# RBM42 proximity partners in untreated human HCT116 cells (APEX2 labelling)

RBM42 is an RNA-binding protein with a single RNA recognition motif that regulates splicing, including splicing of the p53 target CDKN1A (p21). In these HCT116 colon cancer cells, the peroxidase APEX2 was knocked into the end of the endogenous RBM42 gene. A brief hydrogen peroxide pulse in the presence of biotin-phenol biotinylates proteins within a few nanometres of the fusion, and biotinylated proteins were captured from nuclear lysates with streptavidin. Parental cells without APEX2, processed the same way, serve as the background control.

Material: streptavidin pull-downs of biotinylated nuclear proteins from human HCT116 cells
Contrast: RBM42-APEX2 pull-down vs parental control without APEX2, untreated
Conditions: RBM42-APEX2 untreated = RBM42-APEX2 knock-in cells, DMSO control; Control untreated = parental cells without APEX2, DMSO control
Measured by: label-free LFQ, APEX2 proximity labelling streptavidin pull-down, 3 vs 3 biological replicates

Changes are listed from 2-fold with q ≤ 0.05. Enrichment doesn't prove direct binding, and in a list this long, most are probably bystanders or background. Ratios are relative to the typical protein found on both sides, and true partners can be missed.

Of 1076 proteins tested, 202 were enriched.

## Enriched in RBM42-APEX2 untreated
TKT, Transketolase [550×, 3/3 agree]
FUBP1, Far upstream element-binding protein 1 [460×, 3/3 agree]
TIAL1, Nucleolysin TIAR [240×, 3/3 agree]
PSME3, Proteasome activator complex subunit 3 [150×, 3/3 agree]
RBM4, RNA-binding protein 4 [96×, 3/3 agree]
DDX42, ATP-dependent RNA helicase DDX42 [61×, 3/3 agree]
AHCY, Adenosylhomocysteinase [42×, 3/3 agree]
DAZAP1, DAZ-associated protein 1 [39×, 3/3 agree]
ERH, Enhancer of rudimentary homolog [34×, 3/3 agree]
DDB1, DNA damage-binding protein 1 [33×, 3/3 agree]
RBM10, RNA-binding protein 10 [30×, 3/3 agree]
ZNF207, BUB3-interacting and GLEBS motif-containing protein ZNF207 [21×, 3/3 agree]
SF1, Splicing factor 1 [19×, 3/3 agree]
HNRNPAB, Heterogeneous nuclear ribonucleoprotein A/B [17×, 3/3 agree]
GSR, Glutathione reductase, mitochondrial [15×, 3/3 agree]
LGALS3, Galectin-3 [14×, 3/3 agree]
HNRNPF, Heterogeneous nuclear ribonucleoprotein F [14×, 3/3 agree]
HNRNPA2B1, Heterogeneous nuclear ribonucleoproteins A2/B1 [14×, 3/3 agree]
ALDOA, Fructose-bisphosphate aldolase A [13×, 3/3 agree]
RBBP7, Histone-binding protein RBBP7 [12×, 3/3 agree]
API5, Apoptosis inhibitor 5 [12×, 3/3 agree]
BUB3, Mitotic checkpoint protein BUB3 [12×, 3/3 agree]
RBBP4, Histone-binding protein RBBP4 [11×, 3/3 agree]
KHSRP, Far upstream element-binding protein 2 [11×, 3/3 agree]
PRR11, Proline-rich protein 11 [10×, 3/3 agree]
NME2, Nucleoside diphosphate kinase B [9.9×, 3/3 agree]
KPNA2, Importin subunit alpha-1 [9.9×, 3/3 agree]
HNRNPL, Heterogeneous nuclear ribonucleoprotein L [9.8×, 3/3 agree]
MCMBP, Mini-chromosome maintenance complex-binding protein [9.6×, 3/3 agree]
LDHA, L-lactate dehydrogenase A chain [9.6×, 3/3 agree]
PABPN1, Polyadenylate-binding protein 2 [9×, 3/3 agree]
YWHAQ, 14-3-3 protein theta [8.9×, 3/3 agree]
CPNE3, Copine-3 [8.6×, 3/3 agree]
LDHB, L-lactate dehydrogenase B chain [8.1×, 3/3 agree]
PRDX2, Peroxiredoxin-2 [7.8×, 3/3 agree]
RUVBL1, RuvB-like 1 [7.5×, 3/3 agree]
YWHAE, 14-3-3 protein epsilon [7.5×, 3/3 agree]
CNN3, Calponin-3 [6.9×, 3/3 agree]
PRPF4, U4/U6 small nuclear ribonucleoprotein Prp4 [6.7×, 3/3 agree]
SNRPA, U1 small nuclear ribonucleoprotein A [6.5×, 3/3 agree]
CACYBP, Calcyclin-binding protein [6.4×, 3/3 agree]
SRSF9, Serine/arginine-rich splicing factor 9 [6.2×, 3/3 agree]
TMPO, Lamina-associated polypeptide 2, isoform alpha [6.2×, 3/3 agree]
HNRNPK, Heterogeneous nuclear ribonucleoprotein K [6.2×, 3/3 agree]
YWHAZ, 14-3-3 protein zeta/delta [6.1×, 3/3 agree]
RPA1, Replication protein A 70 kDa DNA-binding subunit [6.1×, 3/3 agree]
CDC73, Parafibromin [6×, 3/3 agree]
HNRNPA1/HNRNPA1L2, Heterogeneous nuclear ribonucleoprotein A1 [5.8×, 3/3 agree]
XRCC6, X-ray repair cross-complementing protein 6 [5.8×, 3/3 agree]
HNRNPH1, Heterogeneous nuclear ribonucleoprotein H [5.8×, 3/3 agree]
HNRNPDL, Heterogeneous nuclear ribonucleoprotein D-like [5.7×, 3/3 agree]
DHX15, ATP-dependent RNA helicase DHX15 [5.7×, 3/3 agree]
FUS, RNA-binding protein FUS [5.6×, 3/3 agree]
LASP1, LIM and SH3 domain protein 1 [5×, 3/3 agree]
ANXA1, Annexin A1 [4.8×, 3/3 agree]
HNRNPH3, Heterogeneous nuclear ribonucleoprotein H3 [4.8×, 3/3 agree]
EMD, Emerin [4.6×, 3/3 agree]
XRN2, 5'-3' exoribonuclease 2 [4.5×, 3/3 agree]
CRKL, Crk-like protein [4.5×, 3/3 agree]
HNRNPD, Heterogeneous nuclear ribonucleoprotein D0 [4.5×, 3/3 agree]
PRMT1, Protein arginine N-methyltransferase 1 [4.3×, 3/3 agree]
HNRNPA3, Heterogeneous nuclear ribonucleoprotein A3 [4.3×, 3/3 agree]
PRDX1, Peroxiredoxin-1 [4.2×, 3/3 agree]
CBX3, Chromobox protein homolog 3 [4.2×, 3/3 agree]
PTBP1, Polypyrimidine tract-binding protein 1 [4.2×, 3/3 agree]
POLDIP3, Polymerase delta-interacting protein 3 [4.1×, 3/3 agree]
GTF2F2, General transcription factor IIF subunit 2 [4.1×, 3/3 agree]
DYNLL2/DYNLL1, Dynein light chain 2, cytoplasmic [3.9×, 3/3 agree]
RBM3, RNA-binding protein 3 [3.9×, 3/3 agree]
TPT1, Translationally-controlled tumor protein [3.8×, 3/3 agree]
HMGB1, High mobility group protein B1 [3.7×, 3/3 agree]
NUDT21, Cleavage and polyadenylation specificity factor subunit 5 [3.6×, 3/3 agree]
DNAJA1, DnaJ homolog subfamily A member 1 [3.6×, 3/3 agree]
DDX17, Probable ATP-dependent RNA helicase DDX17 [3.5×, 3/3 agree]
EFTUD2, 116 kDa U5 small nuclear ribonucleoprotein component [3.5×, 3/3 agree]
SART1, U4/U6.U5 tri-snRNP-associated protein 1 [3.4×, 3/3 agree]
EIF5A/EIF5AL1/EIF5A2, Eukaryotic translation initiation factor 5A-1 [3.4×, 3/3 agree]
EWSR1, RNA-binding protein EWS [3.3×, 3/3 agree]
DDX5, Probable ATP-dependent RNA helicase DDX5 [3.3×, 3/3 agree]
PPP2R1A, Serine/threonine-protein phosphatase 2A 65 kDa regulatory subunit A alpha isoform [3.2×, 3/3 agree]
HNRNPH2, Heterogeneous nuclear ribonucleoprotein H2 [3.2×, 3/3 agree]
ESRP1, Epithelial splicing regulatory protein 1 [3.2×, 3/3 agree]
RUVBL2, RuvB-like 2 [3.1×, 3/3 agree]
IMPDH2, Inosine-5'-monophosphate dehydrogenase 2 [3.1×, 3/3 agree]
RBM26, RNA-binding protein 26 [3×, 3/3 agree]
HMGB2, High mobility group protein B2 [3×, 3/3 agree]
CLIC1, Chloride intracellular channel protein 1 [2.9×, 3/3 agree]
PSMD8, 26S proteasome non-ATPase regulatory subunit 8 [2.8×, 3/3 agree]
UHRF1, E3 ubiquitin-protein ligase UHRF1 [2.8×, 3/3 agree]
NCBP1, Nuclear cap-binding protein subunit 1 [2.8×, 3/3 agree]
PCBP1, Poly(rC)-binding protein 1 [2.8×, 3/3 agree]
MAT2A, S-adenosylmethionine synthase isoform type-2 [2.7×, 3/3 agree]
HSP90AA1, Heat shock protein HSP 90-alpha [2.7×, 3/3 agree]
CDK1, Cyclin-dependent kinase 1 [2.7×, 3/3 agree]
PSPC1, Paraspeckle component 1 [2.7×, 3/3 agree]
CNN2, Calponin-2 [2.7×, 3/3 agree]
PPIL4, Peptidyl-prolyl cis-trans isomerase-like 4 [2.7×, 3/3 agree]
PPP1CA, Serine/threonine-protein phosphatase PP1-alpha catalytic subunit [2.7×, 3/3 agree]
SRSF5, Serine/arginine-rich splicing factor 5 [2.7×, 3/3 agree]
FUBP3, Far upstream element-binding protein 3 [2.6×, 3/3 agree]
CPSF3, Cleavage and polyadenylation specificity factor subunit 3 [2.5×, 3/3 agree]
SFPQ, Splicing factor, proline- and glutamine-rich [2.4×, 3/3 agree]
DNMT1, DNA (cytosine-5)-methyltransferase 1 [2.4×, 3/3 agree]
MKI67, Proliferation marker protein Ki-67 [2.4×, 3/3 agree]
PRDX6, Peroxiredoxin-6 [2.4×, 3/3 agree]
FAM98B, Protein FAM98B [2.4×, 3/3 agree]
NSUN5, 28S rRNA (cytosine-C(5))-methyltransferase [2.3×, 3/3 agree]
METAP1, Methionine aminopeptidase 1 [2.3×, 3/3 agree]
WDR18, WD repeat-containing protein 18 [2.3×, 3/3 agree]
CFL1, Cofilin-1 [2.3×, 3/3 agree]
LGALS1, Galectin-1 [2.2×, 3/3 agree]
SRP9, Signal recognition particle 9 kDa protein [2.2×, 3/3 agree]
PSMD11, 26S proteasome non-ATPase regulatory subunit 11 [2.1×, 3/3 agree]
ELAVL1, ELAV-like protein 1 [2.1×, 3/3 agree]
TXNL1, Thioredoxin-like protein 1 [2.1×, 3/3 agree]
GMPS, GMP synthase [glutamine-hydrolyzing] [2×, 3/3 agree]
KHDRBS1, KH domain-containing, RNA-binding, signal transduction-associated protein 1 [2×, 3/3 agree]

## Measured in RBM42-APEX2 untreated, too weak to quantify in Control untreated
ANP32A, Acidic leucine-rich nuclear phosphoprotein 32 family member A [3/3 replicates]
GSTP1, Glutathione S-transferase P [3/3 replicates]
HNRNPUL1, Heterogeneous nuclear ribonucleoprotein U-like protein 1 [3/3 replicates]
SMU1, WD40 repeat-containing protein SMU1 [3/3 replicates]
IK, Protein Red [3/3 replicates]
HDGF, Hepatoma-derived growth factor [3/3 replicates]
PFN1, Profilin-1 [3/3 replicates]
RNMT, mRNA cap guanine-N(7) methyltransferase [3/3 replicates]
ANXA7, Annexin A7 [3/3 replicates]
TCEA1, Transcription elongation factor A protein 1 [3/3 replicates]
PSME1, Proteasome activator complex subunit 1 [3/3 replicates]
LSM3, U6 snRNA-associated Sm-like protein LSm3 [3/3 replicates]
PPP2CA/PPP2CB, Serine/threonine-protein phosphatase 2A catalytic subunit alpha isoform [3/3 replicates]
PPP1R8, Nuclear inhibitor of protein phosphatase 1 [3/3 replicates]
SEPHS1, Selenide, water dikinase 1 [3/3 replicates]
RPA2, Replication protein A 32 kDa subunit [3/3 replicates]
LSM6, U6 snRNA-associated Sm-like protein LSm6 [3/3 replicates]
CSTF3, Cleavage stimulation factor subunit 3 [3/3 replicates]
ANXA11, Annexin A11 [3/3 replicates]
ANP32E, Acidic leucine-rich nuclear phosphoprotein 32 family member E [3/3 replicates]
MAPRE1, Microtubule-associated protein RP/EB family member 1 [3/3 replicates]
NOSIP, Nitric oxide synthase-interacting protein [3/3 replicates]
JUNB, Transcription factor JunB [3/3 replicates]
PSME2, Proteasome activator complex subunit 2 [3/3 replicates]
RBM8A, RNA-binding protein 8A [3/3 replicates]
LSM2, U6 snRNA-associated Sm-like protein LSm2 [3/3 replicates]
MORF4L1, Mortality factor 4-like protein 1 [3/3 replicates]
DNAJC8, DnaJ homolog subfamily C member 8 [3/3 replicates]
PPIE, Peptidyl-prolyl cis-trans isomerase E [3/3 replicates]
ANP32B, Acidic leucine-rich nuclear phosphoprotein 32 family member B [3/3 replicates]
CELF1, CUGBP Elav-like family member 1 [3/3 replicates]
PLRG1, Pleiotropic regulator 1 [3/3 replicates]
FAM50A, Protein FAM50A [3/3 replicates]
PTPN11, Tyrosine-protein phosphatase non-receptor type 11 [3/3 replicates]
EIF4H, Eukaryotic translation initiation factor 4H [3/3 replicates]
OLA1, Obg-like ATPase 1 [3/3 replicates]
PPA1, Inorganic pyrophosphatase [3/3 replicates]
FKBP4, Peptidyl-prolyl cis-trans isomerase FKBP4 [3/3 replicates]
RNH1, Ribonuclease inhibitor [3/3 replicates]
MAT2B, Methionine adenosyltransferase 2 subunit beta [3/3 replicates]
CSTF2/CSTF2T, Cleavage stimulation factor subunit 2 [3/3 replicates]
LSM8, U6 snRNA-associated Sm-like protein LSm8 [3/3 replicates]
SFN, 14-3-3 protein sigma [3/3 replicates]
YWHAB, 14-3-3 protein beta/alpha [3/3 replicates]
SUGT1, Protein SGT1 homolog [3/3 replicates]
ACTL6A, Actin-like protein 6A [3/3 replicates]
ZC3H14, Zinc finger CCCH domain-containing protein 14 [3/3 replicates]
PAPSS1, Bifunctional 3'-phosphoadenosine 5'-phosphosulfate synthase 1 [3/3 replicates]
TPX2, Targeting protein for Xklp2 [3/3 replicates]
GRB2, Growth factor receptor-bound protein 2 [3/3 replicates]
NUDCD1, NudC domain-containing protein 1 [3/3 replicates]
SNRNP40, U5 small nuclear ribonucleoprotein 40 kDa protein [3/3 replicates]
RBM17, Splicing factor 45 [3/3 replicates]
NCBP2, Nuclear cap-binding protein subunit 2 [3/3 replicates]
PQBP1, Polyglutamine-binding protein 1 [3/3 replicates]
PLIN3, Perilipin-3 [3/3 replicates]
ELOB, Elongin-B [3/3 replicates]
CKB, Creatine kinase B-type [3/3 replicates]
NFYC, Nuclear transcription factor Y subunit gamma [3/3 replicates]
RBM22, Pre-mRNA-splicing factor RBM22 [3/3 replicates]
RBM42, RNA-binding protein 42 [3/3 replicates]
NPLOC4, Nuclear protein localization protein 4 homolog [3/3 replicates]
CDKN2AIP, CDKN2A-interacting protein [3/3 replicates]
THOC6, THO complex subunit 6 [3/3 replicates]
UBE2S, Ubiquitin-conjugating enzyme E2 S [3/3 replicates]
STRAP, Serine-threonine kinase receptor-associated protein [3/3 replicates]
RBM5, RNA-binding protein 5 [3/3 replicates]
ZRANB2, Zinc finger Ran-binding domain-containing protein 2 [3/3 replicates]
PPIH, Peptidyl-prolyl cis-trans isomerase H [3/3 replicates]
NCOA5, Nuclear receptor coactivator 5 [3/3 replicates]
RBPJ, Recombining binding protein suppressor of hairless [3/3 replicates]
JPT2, Jupiter microtubule associated homolog 2 [3/3 replicates]
DCAF7, DDB1- and CUL4-associated factor 7 [3/3 replicates]
GSTO1, Glutathione S-transferase omega-1 [3/3 replicates]
TIA1, TIA1 cytotoxic granule associated RNA binding protein [3/3 replicates]
CBX1, Chromobox protein homolog 1 [3/3 replicates]
LANCL1, Glutathione S-transferase LANCL1 [3/3 replicates]
TRIR, Telomerase RNA component interacting RNase [3/3 replicates]
LSM4, U6 snRNA-associated Sm-like protein LSm4 [3/3 replicates]
CARM1, Histone-arginine methyltransferase CARM1 [3/3 replicates]
OTUB1, Ubiquitin thioesterase OTUB1 [3/3 replicates]
PAPOLA, Poly(A) polymerase alpha [3/3 replicates]
HTATSF1, 17S U2 SnRNP complex component HTATSF1 [3/3 replicates]
RTF2, Replication termination factor 2 [3/3 replicates]
RPS5, Small ribosomal subunit protein uS7 [3/3 replicates]

Many of the enriched proteins are splicing and RNA-processing factors: RBM4, SF1, DAZAP1, RBM10, several hnRNPs, SMU1, IK and the U6-associated LSm3 and LSm4. The GLEBS-motif partners ZNF207 and BUB3 also appear together. Proximity labelling marks neighbours rather than direct binders, and abundant enzymes such as transketolase, adenosylhomocysteinase and aldolase rank high, likely reflecting labelling of abundant proteins and the crude nuclear fraction.